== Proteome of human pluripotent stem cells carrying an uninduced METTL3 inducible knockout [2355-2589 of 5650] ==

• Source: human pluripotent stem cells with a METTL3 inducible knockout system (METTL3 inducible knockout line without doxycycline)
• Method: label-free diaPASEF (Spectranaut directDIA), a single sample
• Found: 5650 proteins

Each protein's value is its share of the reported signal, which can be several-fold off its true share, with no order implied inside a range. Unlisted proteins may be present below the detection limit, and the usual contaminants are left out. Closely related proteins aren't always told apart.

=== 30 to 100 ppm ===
Protein AAR2 homolog (AAR2) [Q9Y312]; ATP-binding cassette sub-family D member 3 (ABCD3) [P28288]; Lysophosphatidylserine lipase ABHD12 (ABHD12) [Q8N2K0]; 3-ketoacyl-CoA thiolase, peroxisomal (ACAA1) [P09110]; Beta-centractin (ACTR1B) [P42025]; N(4)-(beta-N-acetylglucosaminyl)-L-asparaginase (AGA) [P20933]; 1-acyl-sn-glycerol-3-phosphate acyltransferase alpha (AGPAT1) [Q99943]; Aflatoxin B1 aldehyde reductase member 2 (AKR7A2) [O43488]; Alpha-1,3/1,6-mannosyltransferase ALG2 (ALG2) [Q9H553]; Rabankyrin-5 (ANKFY1) [Q9P2R3]; Ankyrin repeat and KH domain-containing protein 1 (ANKHD1) [Q8IWZ3]; MICOS complex subunit MIC26 (APOO) [Q9BUR5]; Plasma membrane calcium-transporting ATPase 1 (ATP2B1) [P20020]; Renin receptor (ATP6AP2) [O75787]; V-type proton ATPase subunit D (ATP6V1D) [Q9Y5K8].
ATP synthase mitochondrial F1 complex assembly factor 1 (ATPAF1) [Q5TC12]; Ataxin-7-like protein 3B (ATXN7L3B) [Q96GX2]; Aurora kinase B (AURKB) [Q96GD4]; BRISC and BRCA1-A complex member 1 (BABAM1) [Q9NWV8]; BAG family molecular chaperone regulator 5 (BAG5) [Q9UL15]; 2-oxoisovalerate dehydrogenase subunit alpha, mitochondrial (BCKDHA) [P12694]; Dehydrogenase/reductase SDR family member 6 (BDH2) [Q9BUT1]; Dual E2 ubiquitin-conjugating enzyme/E3 ubiquitin-protein ligase BIRC6 (BIRC6) [Q9NR09]; Golgi-resident adenosine 3',5'-bisphosphate 3'-phosphatase (BPNT2) [Q9NX62]; Integrator complex assembly factor BRAT1 (BRAT1) [Q6PJG6]; Bromodomain-containing protein 2 (BRD2) [P25440]; Bromodomain-containing protein 4 (BRD4) [O60885]; Bone marrow stromal antigen 2 (BST2) [Q10589]; Carbonic anhydrase 2 (CA2) [P00918]; Protein CASC3 (CASC3) [O15234].
Coiled-coil and C2 domain-containing protein 1A (CC2D1A) [Q6P1N0]; Cell division cycle protein 23 homolog (CDC23) [Q9UJX2]; Cyclin-dependent kinase 2 (CDK2) [P24941]; Cyclin-dependent kinase 2-associated protein 1 (CDK2AP1) [O14519]; Cyclin-dependent kinase 6 (CDK6) [Q00534]; Ceramide synthase 2 (CERS2) [Q96G23]; Centrin-2 (CETN2) [P41208]; Cofilin-2 (CFL2) [Q9Y281]; Charged multivesicular body protein 2b (CHMP2B) [Q9UQN3]; Charged multivesicular body protein 4a (CHMP4A) [Q9BY43]; CDGSH iron-sulfur domain-containing protein 2 (CISD2) [Q8N5K1]; CLIP-associating protein 1 (CLASP1) [Q7Z460]; Mitochondrial disaggregase (CLPB) [Q9H078]; COX assembly mitochondrial protein homolog (CMC1) [Q7Z7K0]; Coilin (COIL) [P38432].
Cytochrome c oxidase assembly protein COX20, mitochondrial (COX20) [Q5RI15]; Cyclic AMP-responsive element-binding protein 1 (CREB1) [P16220]; Crooked neck-like protein 1 (CRNKL1) [Q9BZJ0]; Cysteine and glycine-rich protein 2 (CSRP2) [Q16527]; Cullin-2 (CUL2) [Q13617]; Protein CUSTOS (CUSTOS) [Q96C57]; Cytochrome b5 (CYB5A) [P00167]; Putative ATP-dependent RNA helicase DHX57 (DHX57) [Q6P158]; DnaJ homolog subfamily C member 9 (DNAJC9) [Q8WXX5]; Aspartyl aminopeptidase (DNPEP) [Q9ULA0]; Zinc finger protein ubi-d4 (DPF2) [Q92785]; Nondiscriminating glutamyl-tRNA synthetase EARS2, mitochondrial (EARS2) [Q5JPH6]; Histone-lysine N-methyltransferase EHMT1 (EHMT1) [Q9H9B1]; Etoposide-induced protein 2.4 homolog (EI24) [O14681]; Translation initiation factor eIF2B subunit alpha (EIF2B1) [Q14232].
Translation initiation factor eIF2B subunit gamma (EIF2B3) [Q9NR50]; Elongator complex protein 1 (ELP1) [O95163]; General transcription and DNA repair factor IIH helicase subunit XPD (ERCC2) [P18074]; S-formylglutathione hydrolase (ESD) [P10768]; Persulfide dioxygenase ETHE1, mitochondrial (ETHE1) [O95571]; Oxaloacetate tautomerase FAHD2A, mitochondrial (FAHD2A) [Q96GK7]; Protein FAM50A (FAM50A) [Q14320]; F-box only protein 22 (FBXO22) [Q8NEZ5]; Flotillin-1 (FLOT1) [O75955]; Flotillin-2 (FLOT2) [Q14254]; Alpha-ketoglutarate-dependent dioxygenase FTO (FTO) [Q9C0B1]; Tissue alpha-L-fucosidase (FUCA1) [P04066]; N-acetylgalactosaminyltransferase 7 (GALNT7) [Q86SF2]; Golgi to ER traffic protein 4 homolog (GET4) [Q7L5D6]; ADP-ribosylation factor-binding protein GGA1 (GGA1) [Q9UJY5].
DNA replication complex GINS protein SLD5 (GINS4) [Q9BRT9]; PDZ domain-containing protein GIPC1 (GIPC1) [O14908]; Guanine nucleotide-binding protein-like 1 (GNL1) [P36915]; Golgin subfamily A member 2 (GOLGA2) [Q08379]; Golgi membrane protein 1 (GOLM1) [Q8NBJ4]; Progranulin (GRN) [P28799]; Glycogen synthase kinase-3 beta (GSK3B) [P49841]; Histone H1t (H1-6) [P22492]; HBS1-like protein (HBS1L) [Q9Y450]; Beta-hexosaminidase subunit alpha (HEXA) [P06865]; Beta-hexosaminidase subunit beta (HEXB) [P07686]; Hepatocyte growth factor-regulated tyrosine kinase substrate (HGS) [O14964]; Porphobilinogen deaminase (HMBS) [P08397]; Heat shock 70 kDa protein 14 (HSPA14) [Q0VDF9]; U3 small nucleolar ribonucleoprotein protein IMP4 (IMP4) [Q96G21].
Importin-11 (IPO11) [Q9UI26]; Ras GTPase-activating-like protein IQGAP2 (IQGAP2) [Q13576]; Isochorismatase domain-containing protein 1 (ISOC1) [Q96CN7]; Junction plakoglobin (JUP) [P14923]; Lysine-specific demethylase 4A (KDM4A) [O75164]; Alpha-ketoglutarate dehydrogenase component 4 (KGD4) [P82909]; Uncharacterized protein KIAA2013 (KIAA2013) [Q8IYS2]; Kinesin-like protein KIF1C (KIF1C) [O43896]; Kinesin light chain 1 (KLC1) [Q07866]; Kinetochore-associated protein 1 (KNTC1) [P50748]; LINE-1 retrotransposable element ORF1 protein (L1RE1) [Q9UN81]; Endoribonuclease LACTB2 (LACTB2) [Q53H82]; Laminin subunit beta-1 (LAMB1) [P07942]; Lysocardiolipin acyltransferase 1 (LCLAT1) [Q6UWP7]; LEM domain-containing protein 2 (LEMD2) [Q8NC56].
LIM domain and actin-binding protein 1 (LIMA1) [Q9UHB6]; Lethal(2) giant larvae protein homolog 1 (LLGL1) [Q15334]; Leucine-rich repeat flightless-interacting protein 1 (LRRFIP1) [Q32MZ4]; Leucine-rich repeat and WD repeat-containing protein 1 (LRWD1) [Q9UFC0]; Dolichyl-diphosphooligosaccharide--protein glycosyltransferase subunit MAGT1 (MAGT1) [Q9H0U3]; Mediator of RNA polymerase II transcription subunit 16 (MED16) [Q9Y2X0]; Mitochondrial intermediate peptidase (MIPEP) [Q99797]; Double-strand break repair protein MRE11 (MRE11) [P49959]; Large ribosomal subunit protein uL1m (MRPL1) [Q9BYD6]; Large ribosomal subunit protein bL17m (MRPL17) [Q9NRX2]; Large ribosomal subunit protein uL24m (MRPL24) [Q96A35]; Large ribosomal subunit protein bL27m (MRPL27) [Q9P0M9]; Large ribosomal subunit protein mL41 (MRPL41) [Q8IXM3]; Small ribosomal subunit protein uS3m (MRPS24) [Q96EL2]; Small ribosomal subunit protein mS31 (MRPS31) [Q92665].
Small ribosomal subunit protein mS35 (MRPS35) [P82673]; Ribosome-recycling factor, mitochondrial (MRRF) [Q96E11]; Metaxin-2 (MTX2) [O75431]; N-alpha-acetyltransferase 20 (NAA20) [P61599]; NEDD8-activating enzyme E1 regulatory subunit (NAE1) [Q13564]; Condensin complex subunit 3 (NCAPG) [Q9BPX3]; Cytoplasmic protein NCK2 (NCK2) [O43639]; NADH dehydrogenase [ubiquinone] 1 beta subcomplex subunit 6 (NDUFB6) [O95139]; NADH dehydrogenase [ubiquinone] 1 beta subcomplex subunit 8, mitochondrial (NDUFB8) [O95169]; NADH dehydrogenase [ubiquinone] iron-sulfur protein 4, mitochondrial (NDUFS4) [O43181]; NADH dehydrogenase [ubiquinone] iron-sulfur protein 5 (NDUFS5) [O43920]; E3 ubiquitin-protein ligase NEDD4 (NEDD4) [P46934]; Sialidase-1 (NEU1) [Q99519]; Notchless protein homolog 1 (NLE1) [Q9NVX2]; Nucleoside diphosphate kinase 3 (NME3) [Q13232].
Polynucleotide 5'-hydroxyl-kinase NOL9 (NOL9) [Q5SY16]; Nucleolar protein 16 (NOP16) [Q9Y3C1]; Nitric oxide synthase-interacting protein (NOSIP) [Q9Y314]; Nurim (NRM) [Q8IXM6]; Diphosphoinositol polyphosphate phosphohydrolase 2 (NUDT4) [Q9NZJ9]; Protein OS-9 (OS9) [Q13438]; tRNA N6-adenosine threonylcarbamoyltransferase (OSGEP) [Q9NPF4]; Deubiquitinase OTUD6B (OTUD6B) [Q8N6M0]; POZ-, AT hook-, and zinc finger-containing protein 1 (PATZ1) [Q9HBE1]; PAX3- and PAX7-binding protein 1 (PAXBP1) [Q9Y5B6]; Pericentriolar material 1 protein (PCM1) [Q15154]; Choline-phosphate cytidylyltransferase A (PCYT1A) [P49585]; Choline-phosphate cytidylyltransferase B (PCYT1B) [Q9Y5K3]; Protein disulfide-isomerase A5 (PDIA5) [Q14554]; Pyridoxal kinase (PDXK) [O00764].
6-phosphofructo-2-kinase/fructose-2,6-bisphosphatase 2 (PFKFB2) [O60825]; Phosphoinositide 3-kinase regulatory subunit 4 (PIK3R4) [Q99570]; Phosphatidylinositol transfer protein alpha isoform (PITPNA) [Q00169]; Presequence protease, mitochondrial (PITRM1) [Q5JRX3]; Phospholipase A and acyltransferase 3 (PLAAT3) [P53816]; DNA-directed RNA polymerase I subunit RPA43 (POLR1F) [Q3B726]; Ribonucleases P/MRP protein subunit POP1 (POP1) [Q99575]; Protein phosphatase methylesterase 1 (PPME1) [Q9Y570]; Protein phosphatase 1 regulatory subunit 14B (PPP1R14B) [Q96C90]; Serine/threonine-protein phosphatase 2A 56 kDa regulatory subunit epsilon isoform (PPP2R5E) [Q16537]; Protein phosphatase 3 catalytic subunit alpha (PPP3CA) [Q08209]; PRA1 family protein 2 (PRAF2) [O60831]; cAMP-dependent protein kinase type I-alpha regulatory subunit (PRKAR1A) [P10644]; cAMP-dependent protein kinase type II-alpha regulatory subunit (PRKAR2A) [P13861]; Protein PRRC2A (PRRC2A) [P48634].
Proteasome assembly chaperone 1 (PSMG1) [O95456]; Focal adhesion kinase 1 (PTK2) [Q05397]; Queuosine 5'-phosphate N-glycosylase/hydrolase (QNG1) [Q5T6V5]; Ras-related protein Rab-13 (RAB13) [P51153]; Ras-related protein Rab-34 (RAB34) [Q9BZG1]; Ras-related protein Rab-3B (RAB3B) [P20337]; Guanine nucleotide exchange factor MSS4 (RABIF) [P47224]; DNA repair protein RAD50 (RAD50) [Q92878]; Retinoblastoma-binding protein 5 (RBBP5) [Q15291]; Pre-mRNA-splicing factor RBM22 (RBM22) [Q9NW64]; RNA-binding protein 5 (RBM5) [P52756]; RNA-binding motif protein, X-linked 2 (RBMX2) [Q9Y388]; Retinol dehydrogenase 14 (RDH14) [Q9HBH5]; Regulator of microtubule dynamics protein 1 (RMDN1) [Q96DB5]; Required for meiotic nuclear division protein 1 homolog (RMND1) [Q9NWS8].
E3 ubiquitin-protein ligase RNF126 (RNF126) [Q9BV68]; Ribosomal protein S6 kinase alpha-3 (RPS6KA3) [P51812]; Secretory carrier-associated membrane protein 1 (SCAMP1) [O15126]; Selenoprotein H (SELENOH) [Q8IZQ5]; Thioredoxin reductase-like selenoprotein T (SELENOT) [P62341]; Sentrin-specific protease 3 (SENP3) [Q9H4L4]; Serpin B6 (SERPINB6) [P35237]; Actin-histidine N-methyltransferase (SETD3) [Q86TU7]; Sphingosine-1-phosphate lyase 1 (SGPL1) [O95470]; Superkiller complex protein 8 (SKIC8) [Q9GZS3]; High affinity copper uptake protein 1 (SLC31A1) [O15431]; High affinity cationic amino acid transporter 1 (SLC7A1) [P30825]; Mothers against decapentaplegic homolog 4 (SMAD4) [Q13485]; Nonsense-mediated mRNA decay factor SMG7 (SMG7) [Q92540]; Sorting nexin-5 (SNX5) [Q9Y5X3].
Sorting nexin-6 (SNX6) [Q9UNH7]; Sterol O-acyltransferase 1 (SOAT1) [P35610]; Spindlin-1 (SPIN1) [Q9Y657]; S1 RNA-binding domain-containing protein 1 (SRBD1) [Q8N5C6]; Signal recognition particle receptor subunit alpha (SRPRA) [P08240]; Transcription elongation factor SPT4 (SUPT4H1) [P63272]; Switch-associated protein 70 (SWAP70) [Q9UH65]; Synapse-associated protein 1 (SYAP1) [Q96A49]; Tubulin-specific chaperone E (TBCE) [Q15813]; Trimethylguanosine synthase (TGS1) [Q96RS0]; Probable tRNA(His) guanylyltransferase (THG1L) [Q9NWX6]; THO complex subunit 3 (THOC3) [Q96J01]; THO complex subunit 6 (THOC6) [Q86W42]; Mitochondrial import inner membrane translocase subunit Tim22 (TIMM22) [Q9Y584]; Putative divalent cation/proton antiporter TMEM165 (TMEM165) [Q9HC07].
Poly [ADP-ribose] polymerase tankyrase-2 (TNKS2) [Q9H2K2]; Mitochondrial import receptor subunit TOM34 (TOMM34) [Q15785]; Torsin-1A-interacting protein 1 (TOR1AIP1) [Q5JTV8]; Tumor susceptibility gene 101 protein (TSG101) [Q99816]; Tetratricopeptide repeat protein 27 (TTC27) [Q6P3X3]; Ubiquitin-like modifier-activating enzyme 5 (UBA5) [Q9GZZ9]; Ubiquitin-conjugating enzyme E2 C (UBE2C) [O00762]; E3 UFM1-protein ligase 1 (UFL1) [O94874]; Unconventional prefoldin RPB5 interactor 1 (URI1) [O94763]; Probable U3 small nucleolar RNA-associated protein 11 (UTP11) [Q9Y3A2]; Vesicle-associated membrane protein 2 (VAMP2) [P63027]; Vitamin K epoxide reductase complex subunit 1-like protein 1 (VKORC1L1) [Q8N0U8]; Vacuolar protein sorting-associated protein 4A (VPS4A) [Q9UN37]; WD repeat and FYVE domain-containing protein 1 (WDFY1) [Q8IWB7]; Pre-mRNA-splicing factor SYF1 (XAB2) [Q9HCS7].
Xaa-Pro aminopeptidase 3 (XPNPEP3) [Q9NQH7]; Transcriptional coactivator YAP1 (YAP1) [P46937]; Zinc finger CCCH domain-containing protein 14 (ZC3H14) [Q6PJT7]; Zinc finger CCCH domain-containing protein 4 (ZC3H4) [Q9UPT8]; Zinc finger RNA-binding protein (ZFR) [Q96KR1]; Zinc finger MYM-type protein 2 (ZMYM2) [Q9UBW7]; Zinc finger protein 428 (ZNF428) [Q96B54]; Zinc finger protein 512 (ZNF512) [Q96ME7]; Zinc finger protein 532 (ZNF532) [Q9HCE3]; Zinc finger protein 638 (ZNF638) [Q14966].